## Compounds identified in rosemary (Salvia rosmarinus) herb by LC-MS/MS

Rosemary herb was extracted with ethanol and profiled by reversed-phase liquid chromatography with tandem mass spectrometry in positive ion mode. It was one food in a broad survey of foods. Compounds were named by matching fragment spectra to reference libraries, so the list covers only a small part of what the herb contains.

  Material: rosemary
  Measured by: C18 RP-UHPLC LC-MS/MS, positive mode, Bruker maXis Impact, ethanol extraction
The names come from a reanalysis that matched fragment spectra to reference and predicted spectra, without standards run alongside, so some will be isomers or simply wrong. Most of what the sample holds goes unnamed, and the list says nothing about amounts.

  12-Hydroxyjasmonic acid
  Carnosol
  Ethyl caffeate
  Phenylalanine
  Salvianolic acid B
  Tryptophan

Carnosol, an abietane diterpene typical of rosemary and sage, and the caffeic acid-derived salvianolic acid B were both identified, in line with the phenolic chemistry of the mint family. Ethyl caffeate may partly form from caffeic acid during ethanol extraction.